**Low-nutrient versus standard diet: polar metabolites in whole Drosophila melanogaster larvae (HILIC, positive mode)**

Control larvae carrying only the ubiquitous daughterless-GAL4 driver were raised either on standard food or on a low-nutrient diet made of 3.5% yeast extract and agar. They were collected as whole wandering third-instar larvae. Larvae on the poor diet develop more slowly and were collected later after egg laying. Extracts were loaded by protein content and analysed by HILIC with positive-mode mass spectrometry.

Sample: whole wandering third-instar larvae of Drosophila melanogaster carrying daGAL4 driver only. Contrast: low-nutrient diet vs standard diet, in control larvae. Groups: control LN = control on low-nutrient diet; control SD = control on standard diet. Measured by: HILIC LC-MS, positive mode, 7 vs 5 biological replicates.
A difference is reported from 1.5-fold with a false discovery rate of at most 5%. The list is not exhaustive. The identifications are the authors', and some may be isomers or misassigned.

Of 34 compounds tested, 2 were higher and 11 lower in “control LN” than in “control SD”.

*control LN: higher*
Tyrosine: 4.6x, 7/7 agree, q=2e-06; Carnitine: 1.8x, 6/7 agree, q=0.02.

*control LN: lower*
GABA: 22x, 6/6 agree, q=0.001; Ornithine: 11x, 3/3 agree, q=0.0006; 2-Aminobutyric acid: 4.1x, 7/7 agree, q=0.0008; Guanosine: 3.1x, 7/7 agree, q=0.0003; Histidine: 3.1x, 7/7 agree, q=0.0003; Adenosine: 3x, 7/7 agree, q=0.0008; Inosine: 2.5x, 7/7 agree, q=0.005; Lysine: 2.5x, 7/7 agree, q=0.003; Threonine: 2.4x, 7/7 agree, q=0.02; Leucine: 1.7x, 7/7 agree, q=0.02.

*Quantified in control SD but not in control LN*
Cystathionine: 5/5 replicates.

On the low-nutrient diet, GABA (about 22-fold) and ornithine (about 11-fold) fall most sharply, along with several amino acids (histidine, lysine, threonine, leucine) and purine nucleosides. Tyrosine and carnitine rise, and cystathionine was not detected on the poor diet. Whole larvae include the gut and its food, and the two diets differ in developmental timing, so part of the difference may reflect diet composition and larval age rather than tissue metabolism alone.